LDHB L-lactate dehydrogenase B chain in Macaca fascicularis

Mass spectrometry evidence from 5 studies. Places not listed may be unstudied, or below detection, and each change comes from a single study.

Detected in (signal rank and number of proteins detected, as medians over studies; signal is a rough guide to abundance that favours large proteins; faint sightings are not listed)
spinal cord  #42 of 5200 (1 study)
cerebral cortex  #50 of 5300 (1 study)
cerebrospinal fluid  #200 of 640 (1 study)
liver  #710 of 4300 (1 study)
sperm  #990 of 1500 (1 study)

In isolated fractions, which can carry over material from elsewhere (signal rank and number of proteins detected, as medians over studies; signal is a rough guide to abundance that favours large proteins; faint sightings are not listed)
cerebral cortex, synaptosomes  #110 of 7900 (1 study)